== USP28, Ubiquitin carboxyl-terminal hydrolase 28, Homo sapiens (entries 1 to 179 of 359) ==

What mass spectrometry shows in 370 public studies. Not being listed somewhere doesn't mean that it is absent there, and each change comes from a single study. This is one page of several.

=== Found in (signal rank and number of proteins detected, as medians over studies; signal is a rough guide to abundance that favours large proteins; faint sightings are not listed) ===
skeletal muscle fibers	rank 160 of 1800 (3 studies, 61 to 380)
naive pluripotent stem cells	rank 250 of 4300 (1 study)
trophectoderm-like cells	rank 710 of 8600 (1 study)
KBM-7 cells	rank 900 of 7500 (1 study)
NT2-D1 cells	rank 950 of 4800 (1 study)
LP-1 cells	rank 1300 of 8100 (1 study)
cultured breast cell line	rank 1200 of 6900 (1 study)
LM2 cells	rank 1200 of 7400 (1 study)
OCI-Ly1 cells	rank 1400 of 7900 (1 study)
OVCAR-8 cells	rank 1500 of 6000 (1 study)
OPM-2 cells	rank 1800 of 8100 (1 study)
NCI-H1568 cells	rank 1700 of 7200 (1 study)
NCI-H929 cells	rank 1900 of 8500 (1 study)
KYSE-270 cells	rank 2000 of 8300 (1 study)
BT-20 cells	rank 2000 of 8100 (1 study)
cardiac organoids	rank 1700 of 5200 (2 studies, 1400 to 1900)
HCCLM3 cells	rank 2000 of 5800 (1 study)
JJN-3 cells	rank 2400 of 8400 (1 study)
induced pluripotent stem cells	rank 2300 of 7800 (13 studies, middle half 2000 to 3100)
hESC-derived organoids	rank 2200 of 7200 (1 study)
iPSC-derived cardiomyocytes	rank 2100 of 6000 (7 studies, 1000 to 3900)
heart left ventricle	rank 2200 of 6800 (2 studies, 2000 to 2500)
NCI-H660 cells	rank 2700 of 9500 (1 study)
iPSC-derived cardiac cells	rank 2300 of 6800 (1 study)
JeKo-1 cells	rank 2100 of 5500 (1 study)
stem cell-derived cerebral organoids	rank 2100 of 5600 (1 study)
HFFF-TERT fibroblasts (Homo sapiens with human cytomegalovirus)	rank 2200 of 5800 (1 study)
pluripotent stem cells	rank 2300 of 5600 (1 study)
cardiac microtissue	rank 1800 of 3300 (1 study)
patient-derived tumoroids	rank 2500 of 6600 (1 study)
ChiPS4 cells	rank 2000 of 3900 (1 study)
NALM-6 cells	rank 2800 of 8100 (1 study)
trophoblast stem cells	rank 2100 of 4400 (1 study)
embryonic stem cells	rank 2800 of 7200 (5 studies, 2400 to 4600)
VCaP cells	rank 2600 of 6300 (2 studies, 1600 to 3600)
HMy2.C1R cells	rank 2900 of 7700 (1 study)
iPSC-derived cardiomyocyte differentiation culture	rank 2200 of 4400 (1 study)
LNCaP cells	rank 2600 of 6300 (3 studies, 2600 to 3700)
prostate tumor orthograft (Homo sapiens with Mus musculus)	rank 1800 of 3100 (1 study)
iPSC-derived midbrain progenitor cells	rank 2700 of 6700 (1 study)
T-ALL cells	rank 3000 of 7500 (1 study)
MDA-MB-468 cells	rank 2700 of 6200 (4 studies, 2200 to 3700)
KM12 cells	rank 2800 of 6700 (1 study)
PANC-1 cells	rank 3000 of 7200 (4 studies, 1300 to 4300)
SCC13 cells	rank 2300 of 4400 (1 study)
stem cell-derived cardiomyocyte aggregates	rank 2200 of 4000 (1 study)
right atrium	rank 2600 of 5200 (2 studies, 1900 to 3300)
heart	rank 2200 of 3600 (2 studies, 1300 to 3000)
MDA-MB-231-LM2 cells	rank 2700 of 5600 (1 study)
SK-BR-3 cells	rank 2700 of 5600 (1 study)
A549 cells (Homo sapiens with Influenza B virus)	rank 2600 of 5300 (1 study)
iPS cells	rank 3100 of 7100 (2 studies, 2200 to 4000)
1321N1 cells	rank 3800 of 11000 (1 study)
HEK293T cells	rank 3100 of 7200 (18 studies, middle half 2700 to 3800)
SW1990 cells	rank 3200 of 7000 (1 study)
HMC3 cells	rank 3400 of 8100 (2 studies, 3000 to 3800)
PC-3 cells	rank 3500 of 8300 (2 studies, 2700 to 4200)
MM.1S cells	rank 3200 of 6900 (4 studies, 2400 to 4000)
LX-2 cells	rank 3300 of 7300 (2 studies, 1600 to 4900)
HFFF-TERT fibroblasts (Homo sapiens with Vaccinia virus)	rank 3200 of 6900 (2 studies, 3100 to 3400)
U937 cells	rank 3100 of 6400 (3 studies, 3000 to 3900)
HaCaT cells	rank 3600 of 8400 (3 studies, 3400 to 4000)
OV81.2 cells	rank 3300 of 7200 (1 study)
DAOY cells	rank 3000 of 5900 (2 studies, 2900 to 3100)
HFFF-TERT fibroblasts	rank 3300 of 6900 (2 studies, 3100 to 3400)
EGI-1 cells	rank 3000 of 5800 (1 study)
U2OS cells	rank 3400 of 7000 (10 studies, middle half 2400 to 3900)
DKFZ-BT40 cells	rank 3000 of 5600 (1 study)
BT-549 cells	rank 3400 of 7000 (3 studies, 2700 to 3800)
T47D cells	rank 3100 of 5700 (4 studies, 2300 to 3400)
neural stem cells	rank 3700 of 8400 (2 studies, 2700 to 4700)
ovarian clear cell carcinoma cells	rank 3200 of 6100 (1 study)
MEG-01 cells	rank 3500 of 7400 (1 study)
SU.86.86 cells	rank 3600 of 7900 (1 study)
Caco-2 cells (Homo sapiens with Severe acute respiratory syndrome coronavirus 2)	rank 3200 of 6100 (2 studies, 3000 to 3400)
LNCaP AI cells	rank 3400 of 6700 (1 study)
left ventricle	rank 3200 of 6200 (3 studies, 1800 to 3300)
PEO1 cells	rank 3300 of 6300 (1 study)
SUM159PT cells	rank 3300 of 6400 (3 studies, 2500 to 4200)
A2780 cells	rank 3600 of 7600 (2 studies, 3100 to 4100)
AMO-1 cells	rank 3000 of 5300 (1 study)
Caco-2 cells	rank 3200 of 6000 (4 studies, 2500 to 3500)
SCaBER cells	rank 3100 of 5400 (1 study)
cancer cell lines	rank 3500 of 6900 (2 studies, 2700 to 4300)
osteosarcoma cells	rank 3600 of 7100 (1 study)
ME-1 cells	rank 3200 of 5800 (1 study)
SK-N-BE(2) cells (Homo sapiens with Human alphaherpesvirus 3)	rank 3200 of 5600 (1 study)
RC-K8 cells	rank 3800 of 7800 (1 study)
RKO cells	rank 3600 of 7000 (5 studies, 2900 to 4000)
KM12L4a cells	rank 3300 of 5600 (1 study)
SK-N-BE(2) cells	rank 3500 of 6600 (2 studies, 2900 to 4200)
Flp-In T-REx 293 cells	rank 4000 of 8300 (1 study)
LS1034 cells	rank 3900 of 7900 (1 study)
embryoid bodies	rank 3700 of 7200 (1 study)
EBC-1 cells	rank 3700 of 7100 (1 study)
GAMG cells	rank 3700 of 7000 (2 studies, 3100 to 4300)
HT-1080 cells	rank 4100 of 8500 (2 studies, 3900 to 4300)
T-REx-293 cells	rank 3200 of 5200 (1 study)
iPSC-derived cardioids	rank 3000 of 4600 (1 study)
SaOS-2 cells	rank 3700 of 7000 (1 study)
SKOV3-IP1 cells	rank 3600 of 6300 (1 study)
OECM-1 cells	rank 3700 of 6700 (1 study)
HEK293 Flp-In cells	rank 4100 of 8400 (1 study)
DU145 cells	rank 3500 of 6000 (1 study)
OVCAR-3 cells	rank 4200 of 8700 (2 studies, 4000 to 4400)
giant cell tumor of bone cells	rank 3800 of 7000 (1 study)
MDA-MB-231 cells	rank 3800 of 7000 (9 studies, middle half 3300 to 4900)
urothelial cells (Homo sapiens with BK polyomavirus)	rank 4000 of 7500 (1 study)
T cells	rank 3400 of 5400 (1 study)
LS180 cells	rank 4800 of 11000 (1 study)
urothelial cells	rank 4000 of 7500 (1 study)
HAP1 cells	rank 3900 of 7100 (9 studies, middle half 3600 to 4300)
ARPE-19 cells	rank 3700 of 6600 (2 studies, 1900 to 5600)
HL-60 cells	rank 3500 of 5900 (1 study)
A549-ACE2 cells	rank 3300 of 5100 (1 study)
A375 cells	rank 4200 of 8100 (3 studies, 2800 to 5600)
H9 embryonic stem cells	rank 3100 of 4600 (1 study)
Calu-3 cells	rank 4000 of 7400 (1 study)
MCF10A cells	rank 4000 of 7500 (2 studies, 2600 to 5500)
interventricular septum	rank 3500 of 5400 (1 study)
left atrium	rank 3400 of 5300 (1 study)
BT-474 cells	rank 3600 of 5800 (4 studies, 2800 to 5200)
MIA PaCa-2 cells	rank 3900 of 6800 (5 studies, 2800 to 4500)
HepG2 cells	rank 4200 of 7800 (10 studies, middle half 3700 to 4900)
HCT116 cells	rank 4400 of 8700 (5 studies, 3000 to 6000)
renal proximal tubular epithelial cells (Homo sapiens with BK polyomavirus)	rank 4100 of 7500 (1 study)
renal proximal tubular epithelial cells	rank 4100 of 7500 (1 study)
HT-29 cells	rank 4500 of 9100 (3 studies, 3000 to 4900)
A549-ACE2 cells (Homo sapiens with Severe acute respiratory syndrome coronavirus 2)	rank 3400 of 5200 (1 study)
SW480 cells	rank 4300 of 8200 (4 studies, 3800 to 5100)
lentoid bodies	rank 4500 of 8700 (1 study)
HaCaT cells (Homo sapiens with Human alphaherpesvirus 1)	rank 3600 of 5800 (1 study)
ovarian tumor	rank 4300 of 8100 (2 studies, 3800 to 4900)
K562 cells	rank 4000 of 7100 (13 studies, middle half 2900 to 4300)
DKFZ-BT66 cells	rank 3600 of 5700 (1 study)
PSN1 cells	rank 4500 of 8900 (1 study)
myocardium	rank 3700 of 6000 (1 study)
T24 cells	rank 4200 of 7700 (2 studies, 4000 to 4500)
SH-SY5Y cells	rank 4500 of 8900 (4 studies, 3900 to 4800)
HFFF-TERT fibroblasts (Homo sapiens with Human betaherpesvirus 5)	rank 4000 of 7000 (2 studies, 3700 to 4300)
D283 Med cells	rank 4700 of 9600 (1 study)
peripheral blood AML blasts	rank 3600 of 5500 (1 study)
TIG-3 cells	rank 4000 of 6700 (1 study)
HEK293 cells	rank 4100 of 7200 (17 studies, middle half 3700 to 4600)
KG-1a cells	rank 3800 of 6000 (1 study)
induced hepatocytes	rank 3700 of 5900 (1 study)
lymphoma cell lines	rank 4700 of 9100 (1 study)
NCI-H292 cells	rank 3800 of 6000 (1 study)
lung	rank 4600 of 8800 (1 study)
U1 cells (Homo sapiens with Human immunodeficiency virus 1)	rank 3900 of 6400 (1 study)
fibroblasts	rank 4300 of 7500 (2 studies, 3900 to 4700)
colon cancer cells	rank 3900 of 6100 (1 study)
MCF7 cells	rank 4200 of 7200 (9 studies, middle half 3800 to 4800)
cervical squamous cell carcinoma cells	rank 4000 of 6300 (1 study)
TT cells	rank 4500 of 8100 (1 study)
MFM223 and MDA-MB-231 cells	rank 4200 of 6900 (1 study)
H441 cells	rank 4400 of 7700 (2 studies, 3900 to 4900)
fibroblasts (Homo sapiens with Human betaherpesvirus 5)	rank 4200 of 6900 (1 study)
colorectal cancer organoids	rank 4000 of 6300 (2 studies, 3500 to 4500)
LM3 cells	rank 3700 of 5300 (1 study)
A549 cells (Homo sapiens with Influenza A virus)	rank 4700 of 8600 (3 studies, 3800 to 4700)
iPSC-derived neurons	rank 4000 of 6300 (2 studies, 2800 to 5200)
bone marrow mesenchymal stem cells	rank 4300 of 7100 (1 study)
TEX cells	rank 4200 of 6800 (1 study)
SW620 cells	rank 4200 of 6800 (3 studies, 3800 to 4600)
293T cells	rank 4400 of 7600 (1 study)
Calu-3 cells (Homo sapiens with Severe acute respiratory syndrome coronavirus 2)	rank 4400 of 7400 (2 studies, 4100 to 4700)
293T cells (Homo sapiens with Severe acute respiratory syndrome coronavirus 2)	rank 4400 of 7600 (1 study)
22Rv1 cells	rank 4400 of 7300 (1 study)
granulosa cells	rank 3900 of 5700 (1 study)
SEM cells	rank 4700 of 8100 (1 study)
NCI-H1975 cells	rank 4600 of 7900 (1 study)
cultured cancer cells	rank 4700 of 8300 (1 study)
DLD-1 cells	rank 4900 of 8900 (3 studies, 2100 to 5200)
A549 cells	rank 4500 of 7500 (13 studies, middle half 4200 to 4800)
Jurkat cells	rank 4400 of 7300 (4 studies, 4300 to 5900)
MCF7 and T47D cells	rank 4500 of 7400 (1 study)
NB4 cells	rank 4100 of 6000 (1 study)
neural progenitor cells	rank 4600 of 7500 (2 studies, 4000 to 5200)